Title: C9JQL5 – Putative dispanin subfamily A member 2d in Homo sapiens

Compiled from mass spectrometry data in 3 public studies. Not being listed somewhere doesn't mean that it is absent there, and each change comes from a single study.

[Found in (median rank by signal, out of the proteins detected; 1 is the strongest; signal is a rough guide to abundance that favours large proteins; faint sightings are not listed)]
HUVEC | rank 3200 of 6000 (1 study)
iPSC-derived endothelial cells | rank 3700 of 6700 (1 study)
induced pluripotent stem cells | rank 4600 of 7300 (1 study)

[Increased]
Torin2 (24 h) vs DMSO — human HMC3 microglial cells — 4.1× (n=3)
PLXNB2 siRNA knockdown vs control siRNA, both as clusters — human MDA-MB-231 breast cancer cells — 3.2× (n=3)

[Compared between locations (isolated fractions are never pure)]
HUVECs vs iPSCs — Homo sapiens — 3.3× higher (n=3)